Neurospora crassa NCU02560 (Clavaminate synthase-like protein)

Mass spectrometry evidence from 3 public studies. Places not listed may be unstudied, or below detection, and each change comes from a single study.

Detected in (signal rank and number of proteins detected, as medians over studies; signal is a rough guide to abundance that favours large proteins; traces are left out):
  cultured cells: rank 1400 of 3200 (2 studies, 1300 to 1500)
  conidia: rank 1800 of 3600 (1 study)
  mycelium: rank 2300 of 3600 (1 study)